**Arabidopsis thaliana Probable receptor-like protein kinase At2g23200 (At2g23200)**

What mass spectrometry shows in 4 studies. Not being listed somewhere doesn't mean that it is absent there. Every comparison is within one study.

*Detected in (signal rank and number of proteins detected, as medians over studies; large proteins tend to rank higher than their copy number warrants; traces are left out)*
- whole plant [rank 4900 of 10000 (1 study)]

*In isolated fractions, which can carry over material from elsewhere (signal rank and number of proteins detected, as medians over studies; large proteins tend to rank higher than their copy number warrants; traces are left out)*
- leaf, apoplastic fluid [rank 350 of 1300 (1 study)]

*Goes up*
- pNHP2 line vs wild type [leaves of 28-day-old Arabidopsis thaliana plants]: 1.7× (n=3)
- snap33-1 mutant vs wild type [12-day-old Arabidopsis thaliana seedlings]: 2.5× (n=3)